**coaD, Phosphopantetheine adenylyltransferase in Escherichia coli**

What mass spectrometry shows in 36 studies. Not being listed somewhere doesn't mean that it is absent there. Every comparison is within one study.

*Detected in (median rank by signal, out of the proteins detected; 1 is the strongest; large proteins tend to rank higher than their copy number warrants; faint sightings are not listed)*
• cultured cells (Escherichia coli with Escherichia virus T7): rank 980 of 2700 (1 study)
• biofilm: rank 1100 of 2400 (1 study)
• cultured cells: rank 1100 of 2000 (32 studies, middle half 920 to 1300)
• cultured cells (Escherichia coli with Escherichia phage hildybeyeler): rank 1600 of 2400 (1 study)

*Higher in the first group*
• nitroxoline-resistant mutant M10 vs wild type, in Escherichia coli ATCC 25922 grown to early stationary phase in Mueller-Hinton broth: 1.7x (n=4)

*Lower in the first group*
• miaA deletion vs wild type, in extraintestinal pathogenic Escherichia coli strain UTI89 grown in LB to mid-log phase: 1.5x (n=3)